## anxa11b – Annexin, Danio rerio

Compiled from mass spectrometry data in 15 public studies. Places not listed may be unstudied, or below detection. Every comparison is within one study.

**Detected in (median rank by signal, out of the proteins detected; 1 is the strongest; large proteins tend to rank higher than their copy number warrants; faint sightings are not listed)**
• gastrointestinal tract — no. 98 of 1700 (1 study)
• atrium — no. 350 of 5300 (1 study)
• ventricle — no. 390 of 5000 (1 study)
• sperm — no. 440 of 4700 (1 study)
• eye — no. 360 of 2700 (1 study)
• PAC2 cells — no. 600 of 6400 (1 study)
• liver — no. 490 of 3000 (2 studies, 430 to 560)
• larval trunk — no. 690 of 5700 (1 study)
• larva — no. 560 of 3700 (2 studies, 350 to 770)
• testis — no. 320 of 1100 (1 study)
• heart atrium — no. 380 of 830 (1 study)
• heart — no. 530 of 1200 (1 study)
• embryo — no. 900 of 1500 (1 study)

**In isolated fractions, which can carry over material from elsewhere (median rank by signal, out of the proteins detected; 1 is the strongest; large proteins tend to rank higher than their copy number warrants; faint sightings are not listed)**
• lens, cortex — no. 420 of 1600 (1 study)
• lens, nucleus — no. 460 of 1500 (1 study)

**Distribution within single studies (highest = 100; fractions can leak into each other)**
• fractions of heart ventricle: half-decellularized extracellular matrix 100, decellularized extracellular matrix 99

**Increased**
• day 14 (stationary phase) vs day 8 (exponential phase) — zebrafish PAC2 embryonic cell line cultured cells — 1.6× (n=4)
• day 28 (late stationary phase) vs day 4 (early exponential phase) — zebrafish PAC2 embryonic cell line cultured cells — 1.9× (n=3)
• day 18 (early stationary phase) vs day 7 (mid-exponential phase) — zebrafish PAC2 embryonic cell line cultured cells — 1.6× (n=3)

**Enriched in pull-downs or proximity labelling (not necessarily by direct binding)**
• fully decellularized vs native whole ventricles — ventricles of adult zebrafish hearts — quantified only in fully decellularized (n=3)
• half-decellularized vs native whole ventricles — ventricles of adult zebrafish hearts — quantified only in half decellularized (n=3)
• AHA-labeled (4 mM, 48 h) vs unlabeled control — BONCAT (DBCO-agarose click) pull-downs from whole zebrafish larvae — 4.2× (n=3)